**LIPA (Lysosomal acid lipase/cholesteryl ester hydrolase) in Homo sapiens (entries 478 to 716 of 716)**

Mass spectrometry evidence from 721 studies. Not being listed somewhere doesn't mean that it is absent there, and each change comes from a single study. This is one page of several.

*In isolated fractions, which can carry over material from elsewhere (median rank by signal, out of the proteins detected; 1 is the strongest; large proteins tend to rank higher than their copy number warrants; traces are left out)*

- NB-EBC1 cells, plasma membrane [#880 of 5000 (1 study)]
- ASC52telo cells, extracellular vesicles [#830 of 3700 (1 study)]
- NBL-S cells, plasma membrane [#1100 of 4800 (1 study)]
- HEK293 cells, mitochondria [#1200 of 5600 (2 studies)]
- LS1034 cells, culture medium [#1300 of 5700 (1 study)]
- BEAS-2B cells, cytoplasm [#1100 of 3800 (1 study)]
- SK-N-AS cells, plasma membrane [#1200 of 4400 (1 study)]
- engineered vascular tissue, soluble extract [#1700 of 8100 (1 study)]
- IMR-5 cells, plasma membrane [#1300 of 4500 (1 study)]
- engineered vascular tissue, ECM-enriched extract (guanidine) [#2000 of 7800 (1 study)]

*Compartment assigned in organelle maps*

- lysosome [Flp-In 293 cells, HFFF2 cells, U2OS cells, liver, HEK293 cells, SGBS adipocytes, SGBS preadipocytes, iNeurons, CFBE41o- cells, A549 cells]

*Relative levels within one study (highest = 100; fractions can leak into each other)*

- pleura cancer cell lines 100, biliary tract cancer cell lines 54, pancreas cancer cell lines 39, upper aerodigestive tract cancer cell lines 38, down to haematopoietic and lymphoid cancer cell lines 18
- HCC1569 cells 100, HCC1937 cells 96, HCC1954 cells 82, HCC70 cells 74, down to MCF7 cells 40
- HCC2157 cells 100, HCC1937 cells 92, HCC1599 cells 88, MDA-MB-453 cells 79, down to BT-549 cells 39
- Kupffer cells 100, liver sinusoidal endothelial cells 31, hepatocytes 20, hepatic stellate cells 19
- foreskin fibroblasts 100, embryonic stem cells 30, embryoid bodies 20
- foreskin fibroblasts 100, embryonic stem cells 31, embryoid bodies 24
- MV4-11 cells 100, MOLM-13 cells 99, ME-1 cells 69, SIG-M5 cells 66, down to PLB-985 cells 15
- SK-MEL-3 cells 100, SH-4 cells 74, SK-MEL-1 cells 62, G-361 cells 36, down to A375 cells 11
- COG-LL-394h cells 100, COG-LL-355h cells 95, PEER cells 77, DND-41 cells 68, down to LC4-1 cells 21
- COR-L24 cells 100, SU.86.86 cells 76, TT cells 65, KYSE-270 cells 37
- foreskin fibroblasts 100, 2102Ep cells 28, embryonic stem cells 24
- stromal vascular fraction 100, white adipose tissue 31, adipocytes 14
- HepG2 cells 100, PLC/PRF/5 cells 78, HLF cells 52, PH5CH hepatocytes 48, down to Hep3B cells 17
- A431 cells 100, NCI-H1975 cells 65, LPS141 cells 41, SK-MEL-2 cells 36, down to BLM cells 17
- pancreatic cancer cell lines culture medium 100, cancer-associated fibroblasts culture medium 59, lung cancer cell lines culture medium 49, colorectal cancer cell lines culture medium 46
- AsPC-1 cells 100, Panc 10.05 cells 56, MIA PaCa-2 cells 55, SW1990 cells 46, down to PANC-1 cells 37
- GAMG cells 100, HepG2 cells 72, LNCaP cells 67, HEK293 cells 24, down to Jurkat cells 11
- HepG2 cells 100, PLC/PRF/5 cells 77, HLF cells 52, PH5CH cells 48, down to Hep3B cells 17
- NCI-H1437 cells culture medium 100, NCI-H1975 cells culture medium 63, NCI-H23 cells culture medium 16
- GIN31 cells membranes 100, GIN8 cells membranes 76, GIN28 cells membranes 51, astrocytes membranes 47
- A2780 cells 100, CaOV3 cells 42, ES-2 cells 28, JHOC-5 cells 24, down to KURAMOCHI cells 7
- MOLM-16 cells 100, NOMO-1 cells 50
- fractions of HEK293T cells: REEP5-positive ER membrane vesicles 100, microsomes 49, whole 30
- fractions of MDA-MB-231 cells: large extracellular vesicles 100, blebbisomes 36, motile vesicles 31, small extracellular vesicles 25

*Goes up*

- 6 Gy irradiation (48 h) vs untreated, in PBRM1 knockout cells, in human 1BR3-hTERT immortalized fibroblasts: 2.2× (n=2)
- long-term zinc treatment vs untreated, in human 22Rv1 prostate cancer cells: 1.8× (n=3)
- BRAF-inhibitor-resistant A375R vs parental A375, both DMSO-treated, in BRAF-inhibitor-resistant human A375R melanoma cells selected with PLX4032 vs human A375 melanoma cells: 1.6× (n=4)
- gefitinib (48 h) vs untreated, both with control siRNA, in human A431 epidermoid carcinoma cells: 1.3× (n=3)
- NS1 G184R vs NS1 G184 virus (dsRNA-binding mutant, F103/M106 background), in human A549 cells: 1.8× (n=6)
- dexamethasone (1 µM, 48 h) vs untreated, in human A549 lung adenocarcinoma cells: 2.2× (n=4)
- adrenocortical tumour vs normal adrenal tissue, in adrenal gland tissue from children: 1.6× (n=32)
- 20 µM E2 vs untreated, in human BT474 breast cancer cells: 1.6× (n=4)
- ancestral SARS-CoV-2 (3 days) vs UV-inactivated ancestral virus, in human Calu-3 lung adenocarcinoma cells: 1.4× (n=3)
- ancestral SARS-CoV-2 (3 days) vs not infected, in human Calu-3 lung adenocarcinoma cells: 1.3× (n=3)
- hESC-macrophage engraftment vs no macrophages, day 3, in engineered cardiac microtissues from human embryonic stem cell-derived cardiomyocytes and fibroblasts: 5.6× (n=7)
- hESC-macrophage engraftment vs no macrophages, day 14, in engineered cardiac microtissues from human embryonic stem cell-derived cardiomyocytes and fibroblasts: 5.1× (n=9)
- doxycycline-induced EWSR1-FLI1 knockdown vs untreated, in human CHLA-10 Ewing sarcoma cells with doxycycline-inducible EWSR1-FLI1 shRNA: 1.8× (n=3)
- 1 µM Compound X (18 h) vs DMSO vehicle, in primary human intrahepatic cholangiocytes grown in culture: 1.7× (n=3)
- 3 µM Compound X (18 h) vs DMSO vehicle, in primary human intrahepatic cholangiocytes grown in culture: 1.7× (n=3)
- 1% O2 vs 20% O2 for 7 days, in primary human coronary artery endothelial cells cultured for 7 days: 1.6× (n=5)
- p62 knockdown vs control shRNA, in cultured human cancer cells carrying mutant p53 R273H: 1.7× (n=2)
- p53 and p62 double knockdown vs control shRNA, in cultured human cancer cells carrying mutant p53 R273H: 1.8× (n=2)
- conversion into adipocyte-like cells vs non-converted fibroblasts, in normal human dermal fibroblasts cultured in vitro: 4× (n=6)
- doxycycline-induced EWSR1-FLI1 knockdown vs untreated, in human EW-1 Ewing sarcoma cells with doxycycline-inducible EWSR1-FLI1 shRNA: 2.1× (n=3)
- doxycycline-induced EWSR1-FLI1 knockdown vs untreated, in human EW-7 Ewing sarcoma cells with doxycycline-inducible EWSR1-FLI1 shRNA: 2.1× (n=3)
- 5 µM DDI199 (48 h) vs untreated, in patient-derived GNS166 glioma stem cells: 20× (n=3)
- 5 µM FRB44 vs untreated, in patient-derived GNS166 glioma stem cells cultured as adherent neural stem cell cultures: 3× (n=4)
- 5 µM FRB56 vs untreated, in patient-derived GNS166 glioma stem cells cultured as adherent neural stem cell cultures: 3.6× (n=4)
- YRDC knockdown vs control knockdown, both in high threonine medium, in human GSC456 glioblastoma stem cells: 1.3× (n=4)
- TGFB1 (10 ng/mL, 48 h) vs untreated, in human HCCLM3 hepatocellular carcinoma cells: 2.2× (n=3)
- E326K GCase overexpression vs empty vector, in human Flp-In T-REx HEK293 cells inducibly expressing V5-FLAG-tagged GCase or empty vector: 1.5× (n=2)
- AOX expression in COX6B1 knockout vs COX6B1 knockout, in human HEK293 cells: 1.5× (n=3)
- chronic heat stress 39 °C for 1 day vs 37 °C, wild type, in human HEK293T cells: 1.5× (n=3)
- chronic heat stress 39 °C for 4 days vs 37 °C, wild type, in human HEK293T cells: 1.9× (n=3)
- cysteine-free medium vs complete medium (24 h), in human HEK293T cells: 1.7× (n=4)
- MG132 vs DMSO in cysteine-free medium, in human HEK293T cells: 3.2× (n=4)
- 14 days on 2D polystyrene vs day 0, in CD34-positive hematopoietic stem cells from mobilized peripheral blood of healthy donors, expanded in vitro: 3.4× (n=4)
- 14 days on 3D PDMS scaffolds vs day 0, in CD34-positive hematopoietic stem cells from mobilized peripheral blood of healthy donors, expanded in vitro: 3.8× (n=4)
- PHD2 and GSTP1 double knockout vs control, in human HT29 colorectal cancer cells: 2.4× (n=3)
- ionizing radiation-induced senescence vs proliferating cells, in human hTERT RPE-1 retinal pigment epithelial cells: 1.8× (n=4)
- 10 µM DUBTAC A1 (48 h) vs DMSO, in human Huh7 cells: 2.3× (n=3)
- replicative senescent vs proliferative, in NP-40-insoluble fraction of human IMR90 lung fibroblasts: 1.9× (n=4)
- replicative senescent vs proliferative, both ATP-supplemented, in NP-40-insoluble fraction of human IMR90 lung fibroblasts: 2.1× (n=4)
- replicative senescent vs proliferative, in NP-40-soluble fraction of human IMR90 lung fibroblasts: 1.6× (n=4)
- replicative senescent vs proliferative, both ATP-supplemented, in NP-40-soluble fraction of human IMR90 lung fibroblasts: 1.6× (n=4)
- replicative senescent vs proliferative, in total lysate of human IMR90 lung fibroblasts: 1.5× (n=4)
- serum starvation (0.01% FBS, 1 day) vs complete medium, in proliferative early-passage human IMR90 lung fibroblasts: 1.8× (n=3)
- replicative senescence vs proliferative cells, in human IMR90 lung fibroblasts: 1.6× (n=4)
- replicative senescence vs proliferative, in human IMR90 lung fibroblasts: 1.6× (n=4)
- replicative senescence vs proliferative, both treated with 8 uM Bortezomib for 4 h, in human IMR90 lung fibroblasts: 1.6× (n=4)
- day 17 of differentiation vs day 0, in human induced pluripotent stem cells differentiated into keratinocytes in culture: 1.8× (n=5)
- day 13 of differentiation vs day 0 iPSCs, in human Ff-I01 iPSCs differentiated into hepatocyte-like cells in 2D culture: 2.1× (n=3)
- day 17 of differentiation vs day 0 iPSCs, in human Ff-I01 iPSCs differentiated into hepatocyte-like cells in 2D culture: 10× (n=2)
- day 21 of differentiation vs day 0 iPSCs, in human Ff-I01 iPSCs differentiated into hepatocyte-like cells in 2D culture: 10× (n=3)
- basal-out suspension culture vs Matrigel culture, both in differentiation medium for 6 days, in human jejunal enteroids derived from adult stem cells: 4.3× (n=4)
- apical-out suspension culture vs Matrigel culture, both in differentiation medium for 6 days, in human jejunal enteroids derived from adult stem cells: 7.7× (n=4)
- hepatocellular carcinoma vs intrahepatic cholangiocarcinoma on normal liver, in fresh-frozen tumour tissue from patients with liver or bile duct cancers: 2.5× (n=6)
- severe alcohol-related hepatitis vs healthy liver, in RIPA-soluble protein fraction of human liver tissue: 3× (n=11)
- severe alcohol-related hepatitis vs alcohol-related cirrhosis, in RIPA-soluble protein fraction of human liver tissue: 4.3× (n=12)
- day 15 of differentiation vs day 0, wild type, in human LUHMES cells differentiated towards neurons in culture: 2× (n=3)
- CL1-5 cell line vs CL1-0 cell line, in membrane proteins from human lung adenocarcinoma cell lines: quantified only in CL1-5 (n=3)
- M1 macrophages vs monocytes, in monocyte-derived myeloid cells from healthy human blood donors vs monocytes from healthy human blood donors: 8.2× (n=3)
- M2 macrophages vs monocytes, in monocyte-derived myeloid cells from healthy human blood donors vs monocytes from healthy human blood donors: 14× (n=3)
- M2a vs M1 polarization, both in 2D culture, in human macrophages cultured on type I collagen: 3.7× (n=2)
- FGF4 (24 h) vs control, in human MCF-7 breast cancer cells: 1.7× (n=3)
- co-culture with neural progenitor cells vs spheroids alone, in human MCF-7 breast cancer cells FACS-sorted from 3D spheroids: 2.2× (n=4)
- 3T3-L1A-derived extracellular vesicles (2 µg/ml, 48 h) vs untreated, in human MCF-7 breast cancer cells: 2.8× (n=9)
- palbociclib (7 days) vs DMSO, in serum-containing medium, in human MDA-MB-231 breast cancer cells: 4.1× (n=2)
- palbociclib (7 days) vs DMSO, serum-free medium for the last 24 h, in human MDA-MB-231 breast cancer cells: 3.9× (n=3)
- palbociclib (7 days) vs DMSO, in serum-free culture medium of human MDA-MB-231 breast cancer cells: 2.8× (n=3)
- DOT1L inhibitor plus EZH2 inhibitor vs DMSO, in human OCI-Ly18 diffuse large B cell lymphoma cells: 1.5× (n=4)
- doxycycline-induced CDS2 knockout vs DMSO vehicle, in human OMM2.5 uveal melanoma cells expressing Cas9 with a doxycycline-inducible CDS2 sgRNA: 2.1× (n=3)
- RMC-7977 (168 h) vs DMSO, in human PANC-1 pancreatic cancer cells: 1.8× (n=3)
- day 59 duct-like organoids vs day 13 pancreatic progenitors, in pancreatic cells differentiated in vitro from human embryonic stem cell line HUES8: 1.8× (n=3)
- 500 nM brequinar (7 days) vs DMSO, in human PaTu-8902 pancreatic cancer cells: 1.7× (n=3)
- long-term zinc treatment vs untreated, in human PC-3 prostate cancer cells: 2.6× (n=3)
- ZNF217 knockout vs wild type, in human RC-K8 lymphoma cell clones: 1.6× (n=4)
- day 3 vs day 0 of neuronal induction, 2D culture, in human ReNcell neural stem cells differentiated into neurons: 2.1× (n=2)
- day 18 vs day 0 of neuronal induction, 2D culture, in human ReNcell neural stem cells differentiated into neurons: 2.4× (n=2)
- enlarged cells vs contact-inhibited cells, both in palbociclib for 6 days, in human RPE1 cells arrested in G1 with palbociclib: 1.5× (n=3)
- differentiation for 10 days vs undifferentiated, wild type, in human SH-SY5Y neuroblastoma cells: 4.2× (n=3)
- doxycycline-induced EWSR1-FLI1 knockdown vs untreated, in human SK-ES-1 Ewing sarcoma cells with doxycycline-inducible EWSR1-FLI1 shRNA: 2.3× (n=3)
- abrocitinib 4 weeks vs before treatment, lesional skin, in skin tape strips from adults with moderate-to-severe atopic dermatitis, abrocitinib arm: 1.8× (n=11)
- ELX/TEZ/IVA treatment vs baseline before treatment, in sputum of people with cystic fibrosis: 3.8× (n=23)
- PMA-differentiated M0 macrophages vs undifferentiated THP-1 monocytes, in PMA-differentiated human THP-1 macrophages vs human THP-1 cells: 4.4× (n=3)
- M1-like polarization (IFN-gamma + LPS) vs M0 macrophages, in PMA-differentiated human THP-1 macrophages: 1.6× (n=3)
- tRNALeu(TAA) transfection vs no tRNA, both with 100 nM camptothecin, in human TOV-112D ovarian cancer cells treated with transfection reagent: 1.7× (n=3)
- 2% DMSO vs N2B27 medium without DMSO, in human naive pluripotent stem cells differentiated in 2D culture toward trophectoderm: 1.8×
- 39 °C vs 37 °C in non-silencing control cells, in human U-2 OS osteosarcoma cells: 1.6× (n=4)
- TBXT-inhibiting DARPin D4 vs control DARPin E3_5, both with non-targeting sgRNA, in human UM-Chor1 chordoma cells expressing Cas9: 2.4× (n=3)
- TA shRNA knockdown vs no knockdown, both with doxycycline for 9 days, in human WaGa Merkel cell carcinoma cells: 2.7× (n=3)
- TA shRNA knockdown vs wild type (10 days), in human WaGa Merkel cell carcinoma cells: 1.9× (n=3)
- GRASP55 knockout vs wild type, in secreted proteins in culture medium of human WI-26 fibroblasts: 3.5× (n=4)

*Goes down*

- 22Rv1 prostate cancer cells vs benign RWPE-1 cells, both in MEM, in human 22Rv1 prostate cancer cells vs human RWPE-1 benign prostate epithelial cells: 2.8× (n=3)
- PR8 wild-type influenza A virus infection vs mock, in human A549 cells: 1.6× (n=6)
- PR8 virus with NS1 F103/M106 infection vs mock, in human A549 cells: 1.8× (n=6)
- SARS-CoV-2 infection (24 h) vs mock, in human A549-ACE2 cells: 1.6× (n=4)
- SARS-CoV-2 infection (24 h) vs uninfected, in human A549-ACE2 cells: 2× (n=2)
- term vs second trimester gestation, in extracellular vesicles isolated from human amniotic fluid: 7.7× (n=6)
- LPS (24 h) vs untreated, in differentiated polarized monolayers of human ARPE-19 cells: 1.7× (n=3)
- RS-35d (20 µM, 24 h) vs DMSO vehicle, in human BxPC-3 pancreatic ductal adenocarcinoma cells: 2.2× (n=3)
- 3D culture vs 2D culture, in human C3A hepatocellular carcinoma cells: 2× (n=3)
- SARS-CoV-2 infection (24 h) vs mock, in human Calu-3 cells: 1.4× (n=3)
- day 43 vs day 0 of differentiation, in human cerebral organoids derived from stem cells: 1.6× (n=4)
- primary colorectal carcinoma vs normal adjacent mucosa, in colon tissue of patients with metastatic colorectal cancer: 3.7× (n=4)
- colorectal cancer tumor vs adjacent normal tissue, in colon tissue from colorectal cancer patients: 2× (n=45)
- colorectal adenocarcinoma vs matched benign colonic mucosa, in colorectal adenocarcinoma tissue of colorectal cancer patients vs colonic mucosa of colorectal cancer patients: 2× (n=15)
- cortical organoids (IDMA medium) vs undifferentiated iPSCs, in 10-week cortical organoids differentiated from human induced pluripotent stem cells vs human induced pluripotent stem cells (UCLiOO017-A-1 line): 2.1× (n=3)
- cysteine vs untreated, in human cultured cells: 1.6× (n=3)
- embryoid body differentiation vs undifferentiated stem cells, in embryoid bodies differentiated from human H9 embryonic stem cells vs human H9 embryonic stem cells: 1.5× (n=3)
- embryoid body differentiation vs undifferentiated stem cells, in embryoid bodies differentiated from human HS980 embryonic stem cells vs human HS980 embryonic stem cells: 1.3× (n=3)
- Q-VD-OPh vs DMSO vehicle, in normal human epidermal keratinocytes cultured from neonatal foreskin: 1.8× (n=3)
- invasive carcinoma vs FOXJ1-negative epithelium, in laser-microdissected epithelial cells from human fallopian tube lesions and high-grade serous carcinoma: 2.1× (n=6)
- indisulam (24 h) vs DMSO, in human HCT116 cells: 1.8× (n=6)
- BI03058451 (1 µM, 24 h) vs DMSO, in human HEK293 cells: 1.6× (n=3)
- cycloheximide (100 µg/ml, 24 h) vs DMSO, in human HEK293 cells: 1.9× (n=3)
- CC-885 (1 µM, 24 h) vs DMSO, in human HEK293 cells: 1.7× (n=3)
- COX6B1 knockout vs wild type, in human HEK293 cells: 1.7× (n=3)
- ATP5F1B knockout vs wild type, in human HEK293 cells: 1.5× (n=3)
- hypoxia (1% O2, 1 week) vs normoxia (21% O2), in human HEK293 wild-type cells: 1.6× (n=3)
- LYSET knockout vs wild type, in lysosomes purified from human HEK293T cells: 7.3× (n=3)
- serum-free substitute vs fetal bovine serum at seeding, 2 weeks culture, in 3D spheroids of primary human hepatocytes: 1.6× (n=4)
- HCMV infection (72 h) vs mock, in wild-type cells, in human HFF-1 foreskin fibroblasts: 2× (n=4)
- HCMV infection (48 h) vs mock, in ZAP knockout cells, in human HFF-1 foreskin fibroblasts: 1.7× (n=4)
- HCMV infection (72 h) vs mock, in ZAP knockout cells, in human HFF-1 foreskin fibroblasts: 2× (n=4)
- MVA infection (8 h) vs mock-infected, in human HFFF-TERT telomerase-immortalised foreskin fibroblasts: 1.4× (n=2)
- MVA infection (12 h) vs mock-infected, in human HFFF-TERT telomerase-immortalised foreskin fibroblasts: 1.6× (n=2)
- MVA infection with cytosine arabinoside (18 h) vs mock-infected, in human HFFF-TERT telomerase-immortalised foreskin fibroblasts: 1.5× (n=2)
- ulcer edge vs paired non-involved tissue, in ileal biopsies from patients with Crohn's disease: 1.7× (n=8)
- day 8 vs day 0 of neuronal differentiation, in H9 human embryonic stem cells differentiating into induced neurons by NGN2 induction: 2.9× (n=2)
- day 10 vs day 0 of neuronal differentiation, in H9 human embryonic stem cells differentiating into induced neurons by NGN2 induction: 2.8× (n=2)
- day 12 vs day 0 of neuronal differentiation, in H9 human embryonic stem cells differentiating into induced neurons by NGN2 induction: 1.9× (n=2)
- day 40 neurons vs undifferentiated iPSCs, in human iPSC-derived NGN2-induced glial-free excitatory neurons (igNeurons) differentiated from iPSCs: 1.9× (n=3)
- IFNγ plus LPS (48 h) vs untreated, in macrophages differentiated from human induced pluripotent stem cells: 2.2× (n=3)
- IFNγ plus LPS vs IL-4 (48 h), in macrophages differentiated from human induced pluripotent stem cells: 2.7× (n=3)
- LPS (100 ng/ml, 24 h) vs untreated, in human iPSC-derived microglia from healthy control lines: 2.5× (n=2, technical repeats)
- day 3 of neuronal differentiation vs undifferentiated iPSCs, in human KOLF2.1J iPSCs differentiated into neurons in culture: 2.2× (n=5)
- day 7 of neuronal differentiation vs undifferentiated iPSCs, in human KOLF2.1J iPSCs differentiated into neurons in culture: 2× (n=5)
- day 10 of neuronal differentiation vs undifferentiated iPSCs, in human KOLF2.1J iPSCs differentiated into neurons in culture: 2× (n=5)
- day 14 of neuronal differentiation vs undifferentiated iPSCs, in human KOLF2.1J iPSCs differentiated into neurons in culture: 2.1× (n=5); this study has 2 more such comparisons
- day 4 of differentiation vs day 0 iPSCs, in human Ff-I01 iPSCs differentiated into hepatocyte-like cells in 2D culture: 2.9× (n=2)
- day 7 of differentiation vs day 0 iPSCs, in human Ff-I01 iPSCs differentiated into hepatocyte-like cells in 2D culture: 2.7× (n=3)
- day 9 of differentiation vs day 0 iPSCs, in human Ff-I01 iPSCs differentiated into hepatocyte-like cells in 2D culture: 1.9× (n=3)
- day 11 of differentiation vs day 0 iPSCs, in human Ff-I01 iPSCs differentiated into hepatocyte-like cells in 2D culture: 1.7× (n=3)
- TGF-β1 (48 h) vs untreated, in culture medium of human kidney PDGFRβ+ mesenchymal cells: 1.3× (n=3)
- 100 nM CG-428 (2 h) vs DMSO, in human KM-12 colorectal cancer cells: 1.7× (n=3)
- differentiation day 2 (48 h) vs proliferating myoblasts (day -1), in immortalized human KM155C25 skeletal muscle satellite cells: 1.4× (n=3)
- differentiation day 3 (72 h) vs proliferating myoblasts (day -1), in immortalized human KM155C25 skeletal muscle satellite cells: 1.6× (n=3)
- differentiation day 4 (96 h) vs proliferating myoblasts (day -1), in immortalized human KM155C25 skeletal muscle satellite cells: 1.6× (n=3)
- lung tumor vs normal tumor-adjacent tissue, in lung tissue of non-small cell lung cancer patients: 1.6× (n=25)
- stimulation (anti-CD3/CD28, IL-12, IL-18, 18 h) vs IL-2 only, in IL-2 expanded human MAIT cells isolated from blood and cultured: 1.6× (n=4)
- ruxolitinib vs untreated, both in hypoxia (1% O2), in mitochondria isolated from human MCF-7 cells: 2.5×
- tamoxifen-resistant (TAMR) vs parental, both serum-starved and unstimulated, in human MCF7 breast cancer cells: 1.7× (n=3)
- PLXNB2 siRNA knockdown vs control siRNA, both as clusters, in human MDA-MB-231 breast cancer cells: 1.8× (n=3)
- 100 nM crenolanib vs DMSO control, in human MOLM-14 acute myeloid leukemia cells: 1.7× (n=3)
- crenolanib plus HPI-1 combination vs DMSO control, in human MOLM-14 acute myeloid leukemia cells: 1.5× (n=3)
- M1 polarization (LPS + IFN-gamma) vs M2 polarization (IL-4 + IL-13), in in vitro polarized macrophages derived from blood monocytes of healthy donors: 5.4× (n=3)
- CAF-induced MDSC vs immature dendritic cells, in monocyte-derived myeloid cells from healthy human blood donors: 3× (n=3)
- IFN-γ (48 h) vs no IFN-γ, both with negative control siRNA, in human NCI-H1944 lung adenocarcinoma cells: 1.6× (n=3)
- MEK inhibitor (72 h) vs DMSO, in human high-grade serous ovarian cancer cells: 2.2× (n=3)
- PC3 prostate cancer cells vs benign RWPE-1 cells, both in MEM, in human PC3 prostate cancer cells vs human RWPE-1 benign prostate epithelial cells: 4.3× (n=3)
- day 8 vs day 0 of neuronal induction, 3D culture, in human ReNcell neural stem cells differentiated into neurons: 2× (n=2)
- KSFM vs MEM culture medium in RWPE-1 cells, in human RWPE-1 benign prostate epithelial cells: 1.7× (n=3)
- 10 µM TBBPA vs DMSO (4 days), in in vitro differentiated human SGBS adipocytes: 1.8× (n=4)
- 10 µM TCBPA vs DMSO (4 days), in in vitro differentiated human SGBS adipocytes: 1.8× (n=4)
- rosiglitazone vs DMSO (8 days), in in vitro differentiated human SGBS adipocytes: 1.8× (n=3)
- 10 µM TBBPA vs DMSO (8 days), in in vitro differentiated human SGBS adipocytes: 2.6× (n=4)
- 10 µM TCBPA vs DMSO (8 days), in in vitro differentiated human SGBS adipocytes: 2.6× (n=4)
- 500 nM decitabine vs untreated, in human SKOV3-IP1 ovarian cancer cells: 1.5× (n=3)
- periprosthetic joint infection vs non-infectious arthroplasty failure, in sonicate fluid from arthroplasty components removed at revision surgery from people: 4.6× (n=24)
- acidic pH 6.4 vs pH 7.4, both in hypoxia, in human SW1222 colorectal cancer cells: 2× (n=3)
- MVA infection (4 h) vs mock-infected (4 h), in PMA-differentiated human THP-1 macrophages: 1.4× (n=2)
- MVA infection (12 h) vs mock-infected (12 h), in PMA-differentiated human THP-1 macrophages: 1.8× (n=2)
- MVA infection with cytosine arabinoside (12 h) vs mock-infected (12 h), in PMA-differentiated human THP-1 macrophages: 1.8× (n=2)
- LPS + IFNγ (48 h) vs PBS control, in PMA-differentiated human THP-1 macrophages: 9.8× (n=4)
- OPE mixture 1:20,000 vs vehicle, in human THP-1 macrophages: 1.5× (n=3)
- temozolomide for 3 days vs untreated, in human U251 glioblastoma cells under continuous temozolomide treatment: 1.6× (n=5)
- CPSF6 knockdown vs non-silencing control, both at 37 °C, in human U-2 OS osteosarcoma cells: 1.6× (n=4)
- CPSF6 knockdown vs non-silencing control, both at 32 °C, in human U-2 OS osteosarcoma cells: 1.6× (n=4)
- CPSF6 knockdown vs non-silencing control, both at 39 °C, in human U-2 OS osteosarcoma cells: 2.5× (n=4)
- 32 °C vs 37 °C in non-silencing control cells, in human U-2 OS osteosarcoma cells: 1.9× (n=4)
- 32 °C vs 37 °C in CPSF6 knockdown cells, in human U-2 OS osteosarcoma cells: 1.8× (n=4)

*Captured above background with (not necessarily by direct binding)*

- HA-calnexin pull-down vs HA tag alone, mock-infected, in anti-HA pull-downs from human A549 cells constitutively expressing HA-tagged proteins: quantified only in CNX mock (n=4)
- nanoparticle set B enrichment vs no nanoparticles, in human cerebrospinal fluid peptides in the flow-through of mixed-mode anion exchange glycopeptide enrichment: 5× (n=2)
- HA lysosome IP vs FLAG control IP, both DMSO-treated, in lysosome immunoprecipitates (LysoIP, HA-tagged) from patient-derived glioblastoma stem-like cells vs FLAG-tag control immunoprecipitates from patient-derived glioblastoma stem-like cells: quantified only in HA DMSO (n=4)
- HA lysosome IP vs FLAG control IP, both mepazine-treated, in lysosome immunoprecipitates (LysoIP, HA-tagged) from patient-derived glioblastoma stem-like cells vs FLAG-tag control immunoprecipitates from patient-derived glioblastoma stem-like cells: 16× (n=4)
- TMEM192-3xHA vs TMEM192-2xFLAG IP, in parental cells, in lysosome immunoprecipitations from human 293T cells expressing tagged TMEM192: quantified only in PAR HA LysoIP (n=4)
- N3pSof probe (100 µM) vs DMSO, in probe-labelled protein enrichments from human HEK293T cells: 2.5× (n=4)
- N3pSof probe (200 µM) vs DMSO, in probe-labelled protein enrichments from human HEK293T cells: 5.5× (n=4)
- proN6pA probe (100 µM) vs DMSO, in probe-labelled protein enrichments from human HEK293T cells: 8× (n=4)
- 3D spheres enriched for cancer stem cells vs adherent 2D culture, in primary high-grade serous ovarian cancer cells derived from patient ascites and cultured ex vivo: 2.4× (n=10)

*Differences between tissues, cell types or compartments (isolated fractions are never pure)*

- embryonal carcinoma cells vs foreskin fibroblasts, in Homo sapiens: 3.3× lower (n=3)
- late vs early endosomes, infected without amphotericin B, in Homo sapiens A549 cells: 4.8× higher (n=3)
- primary adipocytes vs stromal vascular fraction, in Homo sapiens: 5.7× lower (n=7)
- supermeres vs extracellular vesicle pellet, 2D culture, in conditioned medium of human DiFi colorectal cancer cells: 3.9× higher (n=3)
- embryonic stem cells vs foreskin fibroblasts, in Homo sapiens: 4.1× lower (n=3)
- foreskin fibroblasts vs H9 embryonic stem cells, in Homo sapiens: 3.3× higher (n=3)
- foreskin fibroblasts vs HS980 embryonic stem cells, in Homo sapiens: 3.2× higher (n=3)
- HCT116 vs HCT15 cells, both with BSA vehicle, in Homo sapiens: 1.6× lower (n=6)
- HepG2 cells vs PH5CH hepatocytes, in Homo sapiens: 2× higher (n=3)
- HUVECs vs iPSCs, in Homo sapiens: 3.6× lower (n=3)
- neurites vs somata, wild-type ZNF804A, in Homo sapiens iPSC-derived cortical neurons: 1.8× lower (n=5)
- KURAMOCHI vs OVSAHO cells, in Homo sapiens: 2.4× lower (n=6)
- KURAMOCHI vs CAOV3 cells, in Homo sapiens: 5.8× lower (n=6)
- CD44-negative GLAST-negative oligodendrocyte-like cells vs CD44-positive GLAST-positive astrocyte-like cells, in sorted cells of the IDH1-mutant astrocytoma-derived line LGG275 after growth factor withdrawal: 2.5× lower (n=3)
- ductal organoids vs exocrine tissue, in Homo sapiens: 8.3× lower (n=2)
- skull vs vertebra, in Homo sapiens: 1.9× lower (n=15)
- whole adipose tissue vs stromal vascular fraction, in Homo sapiens: 3× lower (n=7)